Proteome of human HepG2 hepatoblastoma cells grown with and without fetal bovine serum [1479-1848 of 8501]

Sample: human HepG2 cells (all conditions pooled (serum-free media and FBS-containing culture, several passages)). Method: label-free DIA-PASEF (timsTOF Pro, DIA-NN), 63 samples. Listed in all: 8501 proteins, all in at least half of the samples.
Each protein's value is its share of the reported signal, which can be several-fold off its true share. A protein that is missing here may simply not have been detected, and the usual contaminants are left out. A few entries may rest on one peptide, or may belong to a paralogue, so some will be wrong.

| rank | symbol | description | abundance (%) |
| --- | --- | --- | --- |
| 1479 | DLST | Dihydrolipoyllysine-residue succinyltransferase component of 2-oxoglutarate dehydrogenase complex, mitochondrial | 0.014 |
| 1480 | RAB8A | Ras-related protein Rab-8A | 0.014 |
| 1481 | SNAP23 | Synaptosomal-associated protein 23 | 0.014 |
| 1482 | SDF2L1 | Stromal cell-derived factor 2-like protein 1 | 0.014 |
| 1483 | ALG2 | Alpha-1,3/1,6-mannosyltransferase ALG2 | 0.014 |
| 1484 | FUCA1 | Tissue alpha-L-fucosidase | 0.014 |
| 1485 | GGCX | Vitamin K-dependent gamma-carboxylase | 0.014 |
| 1486 | FTH1 | Ferritin heavy chain | 0.014 |
| 1487 | SRSF11 | Serine/arginine-rich splicing factor 11 | 0.014 |
| 1488 | CTSH | Pro-cathepsin H | 0.014 |
| 1489 | COX7C | Cytochrome c oxidase subunit 7C, mitochondrial | 0.014 |
| 1490 | SAFB | Scaffold attachment factor B1 | 0.014 |
| 1491 | POFUT1 | GDP-fucose protein O-fucosyltransferase 1 | 0.014 |
| 1492 | NUP98 | Nuclear pore complex protein Nup98-Nup96 | 0.014 |
| 1493 | PDLIM5 | PDZ and LIM domain protein 5 | 0.014 |
| 1494 | KLC1 | Kinesin light chain 1 | 0.014 |
| 1495 | MSI2 | RNA-binding protein Musashi homolog 2 | 0.014 |
| 1496 | GLUL | Glutamine synthetase | 0.014 |
| 1497 | PCYT1A | Choline-phosphate cytidylyltransferase A | 0.014 |
| 1498 | PYM1 | Partner of Y14 and mago | 0.014 |
| 1499 | POLDIP3 | Polymerase delta-interacting protein 3 | 0.014 |
| 1500 | NSUN2 | RNA cytosine C(5)-methyltransferase NSUN2 | 0.014 |
| 1501 | AHSA1 | Activator of 90 kDa heat shock protein ATPase homolog 1 | 0.014 |
| 1502 | STT3B | Dolichyl-diphosphooligosaccharide--protein glycosyltransferase subunit STT3B | 0.014 |
| 1503 | TSN | Translin | 0.014 |
| 1504 | RPRD1B | Regulation of nuclear pre-mRNA domain-containing protein 1B | 0.014 |
| 1505 | ITSN2 | Intersectin-2 | 0.014 |
| 1506 | CEBPZ | CCAAT/enhancer-binding protein zeta | 0.014 |
| 1507 | PSMB7 | Proteasome subunit beta type-7 | 0.014 |
| 1508 | CYP20A1 | Cytochrome P450 20A1 | 0.014 |
| 1509 | PACSIN3 | Protein kinase C and casein kinase substrate in neurons protein 3 | 0.014 |
| 1510 | SMU1 | WD40 repeat-containing protein SMU1 | 0.014 |
| 1511 | DCTN1 | Dynactin subunit 1 | 0.014 |
| 1512 | CCDC134 | Coiled-coil domain-containing protein 134 | 0.014 |
| 1513 | MRPS34 | Small ribosomal subunit protein mS34 | 0.014 |
| 1514 | TAF15 | TATA-binding protein-associated factor 2N | 0.014 |
| 1515 | HS2ST1 | Heparan sulfate 2-O-sulfotransferase 1 | 0.014 |
| 1516 | MT2A | Metallothionein-2 | 0.014 |
| 1517 | WDR12 | Ribosome biogenesis protein WDR12 | 0.014 |
| 1518 | VTA1 | Vacuolar protein sorting-associated protein VTA1 homolog | 0.014 |
| 1519 | PLOD3 | Multifunctional procollagen lysine hydroxylase and glycosyltransferase LH3 | 0.014 |
| 1520 | AP2A2 | AP-2 complex subunit alpha-2 | 0.014 |
| 1521 | NUDT8 | Mitochondrial coenzyme A diphosphatase NUDT8 | 0.014 |
| 1522 | BZW1 | eIF5-mimic protein 2 | 0.014 |
| 1523 | USP39 | Ubiquitin carboxyl-terminal hydrolase 39 | 0.014 |
| 1524 | PSMC4 | 26S proteasome regulatory subunit 6B | 0.014 |
| 1525 | ATXN2L | Ataxin-2-like protein | 0.014 |
| 1526 | SOD2 | Superoxide dismutase [Mn], mitochondrial | 0.014 |
| 1527 | ABHD12 | Lysophosphatidylserine lipase ABHD12 | 0.014 |
| 1528 | GRHPR | Glyoxylate reductase/hydroxypyruvate reductase | 0.014 |
| 1529 | ABCE1 | ATP-binding cassette sub-family E member 1 | 0.014 |
| 1530 | TMED4 | Transmembrane emp24 domain-containing protein 4 | 0.014 |
| 1531 | PDCD6 | Programmed cell death protein 6 | 0.014 |
| 1532 | SMN1 | Survival motor neuron protein | 0.014 |
| 1533 | TMA7B/TMA7 | Translation machinery-associated protein 7B | 0.014 |
| 1534 | ESF1 | ESF1 homolog | 0.014 |
| 1535 | COX7A2 | Cytochrome c oxidase subunit 7A2, mitochondrial | 0.014 |
| 1536 | CPSF1 | Cleavage and polyadenylation specificity factor subunit 1 | 0.014 |
| 1537 | SERBP1 | SERPINE1 mRNA-binding protein 1 | 0.014 |
| 1538 | WDR82 | WD repeat-containing protein 82 | 0.014 |
| 1539 | TMED7 | Transmembrane emp24 domain-containing protein 7 | 0.014 |
| 1540 | MAGT1 | Dolichyl-diphosphooligosaccharide--protein glycosyltransferase subunit MAGT1 | 0.014 |
| 1541 | ATP6V1A | V-type proton ATPase catalytic subunit A | 0.014 |
| 1542 | PSMD5 | 26S proteasome non-ATPase regulatory subunit 5 | 0.014 |
| 1543 | BCAT1 | Branched-chain-amino-acid aminotransferase, cytosolic | 0.014 |
| 1544 | RAB18 | Ras-related protein Rab-18 | 0.014 |
| 1545 | ELP3 | Elongator complex protein 3 | 0.014 |
| 1546 | AP2M1 | AP-2 complex subunit mu | 0.014 |
| 1547 | CPSF3 | Cleavage and polyadenylation specificity factor subunit 3 | 0.014 |
| 1548 | HIBCH | 3-hydroxyisobutyryl-CoA hydrolase, mitochondrial | 0.013 |
| 1549 | MAN2A1 | Alpha-mannosidase 2 | 0.013 |
| 1550 | CAPG | Macrophage-capping protein | 0.013 |
| 1551 | LAMA5 | Laminin subunit alpha-5 | 0.013 |
| 1552 | ACTL6A | Actin-like protein 6A | 0.013 |
| 1553 | UTP18 | U3 small nucleolar RNA-associated protein 18 homolog | 0.013 |
| 1554 | OTUB1 | Ubiquitin thioesterase OTUB1 | 0.013 |
| 1555 | AFDN | Afadin | 0.013 |
| 1556 | PRP4K | Serine/threonine-protein kinase PRP4 homolog | 0.013 |
| 1557 | SNW1 | SNW domain-containing protein 1 | 0.013 |
| 1558 | DPY30 | Protein dpy-30 homolog | 0.013 |
| 1559 | BTF3L4 | Transcription factor BTF3 homolog 4 | 0.013 |
| 1560 | PRKAR2A | cAMP-dependent protein kinase type II-alpha regulatory subunit | 0.013 |
| 1561 | GNAS | Guanine nucleotide-binding protein G(s) subunit alpha isoforms XLas | 0.013 |
| 1562 | BZW2 | eIF5-mimic protein 1 | 0.013 |
| 1563 | MOV10 | Helicase MOV-10 | 0.013 |
| 1564 | AP2S1 | AP-2 complex subunit sigma | 0.013 |
| 1565 | RPL7L1 | Ribosomal protein uL30-like | 0.013 |
| 1566 | UQCRH | Cytochrome b-c1 complex subunit 6, mitochondrial | 0.013 |
| 1567 | GMPPA | Mannose-1-phosphate guanylyltransferase regulatory subunit alpha | 0.013 |
| 1568 | NCOA5 | Nuclear receptor coactivator 5 | 0.013 |
| 1569 | ACACA | Acetyl-CoA carboxylase 1 | 0.013 |
| 1570 | EFHD2 | EF-hand domain-containing protein D2 | 0.013 |
| 1571 | SQSTM1 | Sequestosome-1 | 0.013 |
| 1572 | PTMA | Prothymosin alpha | 0.013 |
| 1573 | GCDH | Glutaryl-CoA dehydrogenase, mitochondrial | 0.013 |
| 1574 | SHMT1 | Serine hydroxymethyltransferase, cytosolic | 0.013 |
| 1575 | AKAP1 | A-kinase anchor protein 1, mitochondrial | 0.013 |
| 1576 | MRPL21 | Large ribosomal subunit protein bL21m | 0.013 |
| 1577 | MAT1A | S-adenosylmethionine synthase isoform type-1 | 0.013 |
| 1578 | CLINT1 | Clathrin interactor 1 | 0.013 |
| 1579 | CAPNS1 | Calpain small subunit 1 | 0.013 |
| 1580 | MRPL4 | Large ribosomal subunit protein uL4m | 0.013 |
| 1581 | RHOB | Rho-related GTP-binding protein RhoB | 0.013 |
| 1582 | PRKACB | cAMP-dependent protein kinase catalytic subunit beta | 0.013 |
| 1583 | ASAH1 | Acid ceramidase | 0.013 |
| 1584 | TOMM6 | Mitochondrial import receptor subunit TOM6 homolog | 0.013 |
| 1585 | CSDE1 | Cold shock domain-containing protein E1 | 0.013 |
| 1586 | NDUFA5 | NADH dehydrogenase [ubiquinone] 1 alpha subcomplex subunit 5 | 0.013 |
| 1587 | EIF3M | Eukaryotic translation initiation factor 3 subunit M | 0.013 |
| 1588 | LARP1 | La-related protein 1 | 0.013 |
| 1589 | COPS4 | COP9 signalosome complex subunit 4 | 0.013 |
| 1590 | SF3A2 | Splicing factor 3A subunit 2 | 0.013 |
| 1591 | MRPS11 | Small ribosomal subunit protein uS11m | 0.013 |
| 1592 | ZC3HC1 | Zinc finger C3HC-type protein 1 | 0.013 |
| 1593 | MTCH1 | Mitochondrial carrier homolog 1 | 0.013 |
| 1594 | IDH3B | Isocitrate dehydrogenase [NAD] subunit beta, mitochondrial | 0.013 |
| 1595 | ADH4 | All-trans-retinol dehydrogenase [NAD(+)] ADH4 | 0.013 |
| 1596 | EIF3H | Eukaryotic translation initiation factor 3 subunit H | 0.013 |
| 1597 | SFXN3 | Sideroflexin-3 | 0.013 |
| 1598 | PREB | Guanine nucleotide-exchange factor SEC12 | 0.013 |
| 1599 | UPF1 | Regulator of nonsense transcripts 1 | 0.013 |
| 1600 | GTPBP4 | GTP-binding protein 4 | 0.013 |
| 1601 | TXNRD2 | Thioredoxin reductase 2, mitochondrial | 0.013 |
| 1602 | PPA2 | Inorganic pyrophosphatase 2, mitochondrial | 0.013 |
| 1603 | PEG3 | Paternally-expressed gene 3 protein | 0.013 |
| 1604 | ANP32E | Acidic leucine-rich nuclear phosphoprotein 32 family member E | 0.013 |
| 1605 | AUH | Methylglutaconyl-CoA hydratase, mitochondrial | 0.013 |
| 1606 | ARL2 | ADP-ribosylation factor-like protein 2 | 0.013 |
| 1607 | SRSF5 | Serine/arginine-rich splicing factor 5 | 0.013 |
| 1608 | RPA2 | Replication protein A 32 kDa subunit | 0.013 |
| 1609 | ARAP1 | Arf-GAP with Rho-GAP domain, ANK repeat and PH domain-containing protein 1 | 0.013 |
| 1610 | RNMT | mRNA cap guanine-N(7) methyltransferase | 0.013 |
| 1611 | MRPS33 | Small ribosomal subunit protein mS33 | 0.013 |
| 1612 | NDUFB9 | NADH dehydrogenase [ubiquinone] 1 beta subcomplex subunit 9 | 0.013 |
| 1613 | NDUFA7 | NADH dehydrogenase [ubiquinone] 1 alpha subcomplex subunit 7 | 0.013 |
| 1614 | HCFC1 | Host cell factor 1 | 0.013 |
| 1615 | SGTA | Small glutamine-rich tetratricopeptide repeat-containing protein alpha | 0.013 |
| 1616 | PIGU | GPI-anchor transamidase component PIGU | 0.013 |
| 1617 | OGFR | Opioid growth factor receptor | 0.013 |
| 1618 | PMM2 | Phosphomannomutase 2 | 0.013 |
| 1619 | ACBD3 | Golgi resident protein GCP60 | 0.013 |
| 1620 | EIF3D | Eukaryotic translation initiation factor 3 subunit D | 0.013 |
| 1621 | RNASET2 | Ribonuclease T2 | 0.013 |
| 1622 | BCAS2 | Pre-mRNA-splicing factor SPF27 | 0.013 |
| 1623 | GRSF1 | G-rich sequence factor 1 | 0.013 |
| 1624 | YIPF5 | Protein YIPF5 | 0.013 |
| 1625 | WDR3 | WD repeat-containing protein 3 | 0.013 |
| 1626 | ZFR | Zinc finger RNA-binding protein | 0.013 |
| 1627 | EHD1 | EH domain-containing protein 1 | 0.013 |
| 1628 | ATP2B1 | Plasma membrane calcium-transporting ATPase 1 | 0.013 |
| 1629 | NUCB2 | Nucleobindin-2 | 0.013 |
| 1630 | ACSF2 | Medium-chain acyl-CoA ligase ACSF2, mitochondrial | 0.013 |
| 1631 | GHITM | Growth hormone-inducible transmembrane protein | 0.013 |
| 1632 | PRPF4 | U4/U6 small nuclear ribonucleoprotein Prp4 | 0.013 |
| 1633 | PRRC1 | Protein PRRC1 | 0.013 |
| 1634 | NUP88 | Nuclear pore complex protein Nup88 | 0.013 |
| 1635 | SEC16A | Protein transport protein Sec16A | 0.013 |
| 1636 | ACSS1 | Acetyl-coenzyme A synthetase 2-like, mitochondrial | 0.013 |
| 1637 | ADH6 | Alcohol dehydrogenase 6 | 0.013 |
| 1638 | FLOT2 | Flotillin-2 | 0.013 |
| 1639 | ABCC2 | ATP-binding cassette sub-family C member 2 | 0.013 |
| 1640 | CNOT1 | CCR4-NOT transcription complex subunit 1 | 0.013 |
| 1641 | DDX56 | Probable ATP-dependent RNA helicase DDX56 | 0.013 |
| 1642 | STXBP3 | Syntaxin-binding protein 3 | 0.013 |
| 1643 | LSM7 | U6 snRNA-associated Sm-like protein LSm7 | 0.013 |
| 1644 | CORO1B | Coronin-1B | 0.013 |
| 1645 | DDX47 | Probable ATP-dependent RNA helicase DDX47 | 0.013 |
| 1646 | MCM2 | DNA replication licensing factor MCM2 | 0.013 |
| 1647 | DNM2 | Dynamin-2 | 0.013 |
| 1648 | CHORDC1 | Cysteine and histidine-rich domain-containing protein 1 | 0.013 |
| 1649 | SRRM2 | Serine/arginine repetitive matrix protein 2 | 0.013 |
| 1650 | MRPS15 | Small ribosomal subunit protein uS15m | 0.013 |
| 1651 | ROCK2 | Rho-associated protein kinase 2 | 0.013 |
| 1652 | LMAN2L | VIP36-like protein | 0.013 |
| 1653 | CAPZA2 | F-actin-capping protein subunit alpha-2 | 0.013 |
| 1654 | PPP1R7 | Protein phosphatase 1 regulatory subunit 7 | 0.013 |
| 1655 | MYO3B | Myosin-IIIb | 0.013 |
| 1656 | ENY2 | Transcription and mRNA export factor ENY2 | 0.013 |
| 1657 | MTARC1 | Mitochondrial amidoxime-reducing component 1 | 0.012 |
| 1658 | SEC24D | Protein transport protein Sec24D | 0.012 |
| 1659 | VMA21 | Vacuolar ATPase assembly integral membrane protein VMA21 | 0.012 |
| 1660 | MRPL53 | Large ribosomal subunit protein mL53 | 0.012 |
| 1661 | ERAL1 | GTPase Era, mitochondrial | 0.012 |
| 1662 | HSD17B7 | 3-keto-steroid reductase/17-beta-hydroxysteroid dehydrogenase 7 | 0.012 |
| 1663 | OCIAD1 | OCIA domain-containing protein 1 | 0.012 |
| 1664 | SNX2 | Sorting nexin-2 | 0.012 |
| 1665 | PLBD2 | Putative phospholipase B-like 2 | 0.012 |
| 1666 | GNG5 | Guanine nucleotide-binding protein G(I)/G(S)/G(O) subunit gamma-5 | 0.012 |
| 1667 | FKBP9 | Peptidyl-prolyl cis-trans isomerase FKBP9 | 0.012 |
| 1668 | SORT1 | Sortilin | 0.012 |
| 1669 | ARSB | Arylsulfatase B | 0.012 |
| 1670 | MRE11 | Double-strand break repair protein MRE11 | 0.012 |
| 1671 | DARS2 | Aspartate--tRNA ligase, mitochondrial | 0.012 |
| 1672 | ECPAS | Proteasome adapter and scaffold protein ECM29 | 0.012 |
| 1673 | XPO5 | Exportin-5 | 0.012 |
| 1674 | PEG10 | Retrotransposon-derived protein PEG10 | 0.012 |
| 1675 | CKAP5 | Cytoskeleton-associated protein 5 | 0.012 |
| 1676 | NIPSNAP2 | Protein NipSnap homolog 2 | 0.012 |
| 1677 | MYH9 | Myosin-9 | 0.012 |
| 1678 | CTPS2 | CTP synthase 2 | 0.012 |
| 1679 | TOP2B | DNA topoisomerase 2-beta | 0.012 |
| 1680 | RER1 | Protein RER1 | 0.012 |
| 1681 | MCTS1 | Malignant T-cell-amplified sequence 1 | 0.012 |
| 1682 | SACM1L | Phosphatidylinositol-3-phosphatase SAC1 | 0.012 |
| 1683 | FAF2 | FAS-associated factor 2 | 0.012 |
| 1684 | SEC13 | Protein SEC13 homolog | 0.012 |
| 1685 | UTP20 | Small subunit processome component 20 homolog | 0.012 |
| 1686 | CXADR | Coxsackievirus and adenovirus receptor | 0.012 |
| 1687 | DPM1 | Dolichol-phosphate mannosyltransferase subunit 1 | 0.012 |
| 1688 | TBL2 | Transducin beta-like protein 2 | 0.012 |
| 1689 | AHCYL1 | S-adenosylhomocysteine hydrolase-like protein 1 | 0.012 |
| 1690 | NDUFB5 | NADH dehydrogenase [ubiquinone] 1 beta subcomplex subunit 5, mitochondrial | 0.012 |
| 1691 | FXR1 | RNA-binding protein FXR1 | 0.012 |
| 1692 | NIP7 | 60S ribosome subunit biogenesis protein NIP7 homolog | 0.012 |
| 1693 | SLC38A2 | Sodium-coupled neutral amino acid symporter 2 | 0.012 |
| 1694 | MRPL13 | Large ribosomal subunit protein uL13m | 0.012 |
| 1695 | MAGOH/MAGOHB | Protein mago nashi homolog | 0.012 |
| 1696 | TXNRD1 | Thioredoxin reductase 1, cytoplasmic | 0.012 |
| 1697 | WDR81 | WD repeat-containing protein 81 | 0.012 |
| 1698 | AMACR | Alpha-methylacyl-CoA racemase | 0.012 |
| 1699 | RRP15 | RRP15-like protein | 0.012 |
| 1700 | LRRC7 | Leucine-rich repeat-containing protein 7 | 0.012 |
| 1701 | BYSL | Bystin | 0.012 |
| 1702 | RAB32 | Ras-related protein Rab-32 | 0.012 |
| 1703 | MRPL14 | Large ribosomal subunit protein uL14m | 0.012 |
| 1704 | GSN | Gelsolin | 0.012 |
| 1705 | COA6 | Cytochrome c oxidase assembly factor 6 homolog | 0.012 |
| 1706 | ALDH9A1 | 4-trimethylaminobutyraldehyde dehydrogenase | 0.012 |
| 1707 | HPRT1 | Hypoxanthine-guanine phosphoribosyltransferase | 0.012 |
| 1708 | BLVRB | Flavin reductase (NADPH) | 0.012 |
| 1709 | ACSL1 | Long-chain-fatty-acid--CoA ligase 1 | 0.012 |
| 1710 | RFC2 | Replication factor C subunit 2 | 0.012 |
| 1711 | NCKAP1 | Nck-associated protein 1 | 0.012 |
| 1712 | HMOX2 | Heme oxygenase 2 | 0.012 |
| 1713 | EDC4 | Enhancer of mRNA-decapping protein 4 | 0.012 |
| 1714 | RALA | Ras-related protein Ral-A | 0.012 |
| 1715 | PRPF31 | U4/U6 small nuclear ribonucleoprotein Prp31 | 0.012 |
| 1716 | HLA-C | HLA class I histocompatibility antigen, C alpha chain | 0.012 |
| 1717 | ATAD1 | Outer mitochondrial transmembrane helix translocase | 0.012 |
| 1718 | SUCLA2 | Succinate--CoA ligase [ADP-forming] subunit beta, mitochondrial | 0.012 |
| 1719 | NARS2 | Asparaginyl-tRNA synthetase | 0.012 |
| 1720 | SLC16A1 | Monocarboxylate transporter 1 | 0.012 |
| 1721 | COPG2 | Coatomer subunit gamma-2 | 0.012 |
| 1722 | CERS2 | Ceramide synthase 2 | 0.012 |
| 1723 | ABHD18 | Protein ABHD18 | 0.012 |
| 1724 | HACL1 | 2-hydroxyacyl-CoA lyase 1 | 0.012 |
| 1725 | EIF4A2 | Eukaryotic initiation factor 4A-II | 0.012 |
| 1726 | MAOA | Amine oxidase [flavin-containing] A | 0.012 |
| 1727 | SH3BGRL3 | SH3 domain-binding glutamic acid-rich-like protein 3 | 0.012 |
| 1728 | MTX1 | Metaxin-1 | 0.012 |
| 1729 | DCTN2 | Dynactin subunit 2 | 0.012 |
| 1730 | WDR75 | WD repeat-containing protein 75 | 0.012 |
| 1731 | ERAP1 | Endoplasmic reticulum aminopeptidase 1 | 0.012 |
| 1732 | SMYD5 | Protein-lysine N-trimethyltransferase SMYD5 | 0.012 |
| 1733 | FERMT2 | Fermitin family homolog 2 | 0.012 |
| 1734 | PFDN5 | Prefoldin subunit 5 | 0.012 |
| 1735 | ZNF207 | BUB3-interacting and GLEBS motif-containing protein ZNF207 | 0.012 |
| 1736 | WDR5 | WD repeat-containing protein 5 | 0.012 |
| 1737 | GSTK1 | Glutathione S-transferase kappa 1 | 0.012 |
| 1738 | XPNPEP3 | Xaa-Pro aminopeptidase 3 | 0.012 |
| 1739 | MRPL41 | Large ribosomal subunit protein mL41 | 0.012 |
| 1740 | TMEM109 | Voltage-gated monoatomic cation channel TMEM109 | 0.012 |
| 1741 | SCYL1 | N-terminal kinase-like protein | 0.012 |
| 1742 | MYO1C | Unconventional myosin-Ic | 0.012 |
| 1743 | SARS2 | Serine--tRNA ligase, mitochondrial | 0.012 |
| 1744 | SCRN1 | Secernin-1 | 0.012 |
| 1745 | MSH2 | DNA mismatch repair protein Msh2 | 0.012 |
| 1746 | NUP43 | Nucleoporin Nup43 | 0.012 |
| 1747 | DTD1 | D-aminoacyl-tRNA deacylase 1 | 0.012 |
| 1748 | ARHGAP1 | Rho GTPase-activating protein 1 | 0.012 |
| 1749 | IBA57 | Iron-sulfur cluster assembly factor IBA57, mitochondrial | 0.012 |
| 1750 | BID | BH3-interacting domain death agonist | 0.012 |
| 1751 | EXOSC1 | Exosome complex component CSL4 | 0.012 |
| 1752 | MCCC1 | Methylcrotonoyl-CoA carboxylase subunit alpha, mitochondrial | 0.012 |
| 1753 | ATL2 | Atlastin-2 | 0.012 |
| 1754 | CELF1 | CUGBP Elav-like family member 1 | 0.012 |
| 1755 | PNO1 | RNA-binding protein PNO1 | 0.012 |
| 1756 | RAE1 | mRNA export factor RAE1 | 0.012 |
| 1757 | PPIH | Peptidyl-prolyl cis-trans isomerase H | 0.012 |
| 1758 | NADK2 | NAD kinase 2, mitochondrial | 0.011 |
| 1759 | RBM15 | RNA-binding protein 15 | 0.011 |
| 1760 | IMP4 | U3 small nucleolar ribonucleoprotein protein IMP4 | 0.011 |
| 1761 | NDUFA12 | NADH dehydrogenase [ubiquinone] 1 alpha subcomplex subunit 12 | 0.011 |
| 1762 | BAZ1B | Tyrosine-protein kinase BAZ1B | 0.011 |
| 1763 | MRPS26 | Small ribosomal subunit protein mS26 | 0.011 |
| 1764 | CHD8 | Chromodomain-helicase-DNA-binding protein 8 | 0.011 |
| 1765 | NOB1 | RNA-binding protein NOB1 | 0.011 |
| 1766 | RBBP9 | Serine hydrolase RBBP9 | 0.011 |
| 1767 | ATP6V1H | V-type proton ATPase subunit H | 0.011 |
| 1768 | CENPV | Centromere protein V | 0.011 |
| 1769 | FTO | Alpha-ketoglutarate-dependent dioxygenase FTO | 0.011 |
| 1770 | SUGT1 | Protein SGT1 homolog | 0.011 |
| 1771 | EEA1 | Early endosome antigen 1 | 0.011 |
| 1772 | GALE | UDP-glucose 4-epimerase | 0.011 |
| 1773 | AGR2 | Anterior gradient protein 2 homolog | 0.011 |
| 1774 | CLPP | ATP-dependent Clp protease proteolytic subunit, mitochondrial | 0.011 |
| 1775 | CSK | Tyrosine-protein kinase CSK | 0.011 |
| 1776 | YES1 | Tyrosine-protein kinase Yes | 0.011 |
| 1777 | ARFIP1 | Arfaptin-1 | 0.011 |
| 1778 | GRWD1 | Glutamate-rich WD repeat-containing protein 1 | 0.011 |
| 1779 | UTP4 | U3 small nucleolar RNA-associated protein 4 homolog | 0.011 |
| 1780 | DCTD | Deoxycytidylate deaminase | 0.011 |
| 1781 | RAB15 | Ras-related protein Rab-15 | 0.011 |
| 1782 | SRP72 | Signal recognition particle subunit SRP72 | 0.011 |
| 1783 | XPOT | Exportin-T | 0.011 |
| 1784 | FIS1 | Mitochondrial fission 1 protein | 0.011 |
| 1785 | PRPSAP1 | Phosphoribosyl pyrophosphate synthase-associated protein 1 | 0.011 |
| 1786 | HKDC1 | Hexokinase HKDC1 | 0.011 |
| 1787 | IDH3A | Isocitrate dehydrogenase [NAD] subunit alpha, mitochondrial | 0.011 |
| 1788 | LGALS3 | Galectin-3 | 0.011 |
| 1789 | GRB2 | Growth factor receptor-bound protein 2 | 0.011 |
| 1790 | PARN | Poly(A)-specific ribonuclease PARN | 0.011 |
| 1791 | ERMP1 | Endoplasmic reticulum metallopeptidase 1 | 0.011 |
| 1792 | XYLB | Xylulose kinase | 0.011 |
| 1793 | CARM1 | Histone-arginine methyltransferase CARM1 | 0.011 |
| 1794 | THOC2 | THO complex subunit 2 | 0.011 |
| 1795 | ARMT1 | Damage-control phosphatase ARMT1 | 0.011 |
| 1796 | SEPTIN11 | Septin-11 | 0.011 |
| 1797 | LZIC | Protein LZIC | 0.011 |
| 1798 | BCCIP | BRCA2 and CDKN1A-interacting protein | 0.011 |
| 1799 | DECR2 | Peroxisomal 2,4-dienoyl-CoA reductase [(3E)-enoyl-CoA-producing] | 0.011 |
| 1800 | HK2 | Hexokinase-2 | 0.011 |
| 1801 | AGXT | Alanine--glyoxylate aminotransferase | 0.011 |
| 1802 | PTBP3 | Polypyrimidine tract-binding protein 3 | 0.011 |
| 1803 | SMC1A | Structural maintenance of chromosomes protein 1A | 0.011 |
| 1804 | NOC4L | Nucleolar complex protein 4 homolog | 0.011 |
| 1805 | PDAP1 | 28 kDa heat- and acid-stable phosphoprotein | 0.011 |
| 1806 | GFUS | GDP-L-fucose synthase | 0.011 |
| 1807 | S100A13 | Protein S100-A13 | 0.011 |
| 1808 | CCDC152 | Coiled-coil domain-containing protein 152 | 0.011 |
| 1809 | PICALM | Phosphatidylinositol-binding clathrin assembly protein | 0.011 |
| 1810 | ENPP1 | Ectonucleotide pyrophosphatase/phosphodiesterase family member 1 | 0.011 |
| 1811 | NUP50 | Nuclear pore complex protein Nup50 | 0.011 |
| 1812 | SNX12 | Sorting nexin-12 | 0.011 |
| 1813 | SON | Protein SON | 0.011 |
| 1814 | RECQL | ATP-dependent DNA helicase Q1 | 0.011 |
| 1815 | RBM28 | RNA-binding protein 28 | 0.011 |
| 1816 | MRPL23 | Large ribosomal subunit protein uL23m | 0.011 |
| 1817 | YKT6 | Synaptobrevin homolog YKT6 | 0.011 |
| 1818 | DDX54 | ATP-dependent RNA helicase DDX54 | 0.011 |
| 1819 | VPS29 | Vacuolar protein sorting-associated protein 29 | 0.011 |
| 1820 | DIABLO | Diablo IAP-binding mitochondrial protein | 0.011 |
| 1821 | MRPS31 | Small ribosomal subunit protein mS31 | 0.011 |
| 1822 | BPHL | Serine hydrolase BPHL | 0.011 |
| 1823 | LUC7L3 | Luc7-like protein 3 | 0.011 |
| 1824 | EARS2 | Nondiscriminating glutamyl-tRNA synthetase EARS2, mitochondrial | 0.011 |
| 1825 | CFAP20 | Cilia- and flagella-associated protein 20 | 0.011 |
| 1826 | HNF4A | Hepatocyte nuclear factor 4-alpha | 0.011 |
| 1827 | SMS | Spermine synthase | 0.011 |
| 1828 | FASTKD2 | FAST kinase domain-containing protein 2, mitochondrial | 0.011 |
| 1829 | C11orf98 | Uncharacterized protein C11orf98 | 0.011 |
| 1830 | TACO1 | Translational activator of cytochrome c oxidase 1 | 0.011 |
| 1831 | RRP9 | U3 small nucleolar RNA-interacting protein 2 | 0.011 |
| 1832 | GMPPB | Mannose-1-phosphate guanylyltransferase catalytic subunit beta | 0.011 |
| 1833 | GCA | Grancalcin | 0.011 |
| 1834 | ACTBL2 | Beta-actin-like protein 2 | 0.011 |
| 1835 | SPRY4 | Protein sprouty homolog 4 | 0.011 |
| 1836 | LMO7 | LIM domain only protein 7 | 0.011 |
| 1837 | CAST | Calpastatin | 0.011 |
| 1838 | NEK3 | Serine/threonine-protein kinase Nek3 | 0.011 |
| 1839 | SLC25A24 | Mitochondrial adenyl nucleotide antiporter SLC25A24 | 0.011 |
| 1840 | GLT8D1 | Glycosyltransferase 8 domain-containing protein 1 | 0.011 |
| 1841 | RPIA | Ribose-5-phosphate isomerase | 0.011 |
| 1842 | TMEM41A | Transmembrane protein 41A | 0.011 |
| 1843 | KPNA6 | Importin subunit alpha-7 | 0.011 |
| 1844 | MRPS35 | Small ribosomal subunit protein mS35 | 0.011 |
| 1845 | DENR | Density-regulated protein | 0.011 |
| 1846 | PDCD10 | Programmed cell death protein 10 | 0.011 |
| 1847 | RBM25 | RNA-binding protein 25 | 0.011 |
| 1848 | THOC1 | THO complex subunit 1 | 0.011 |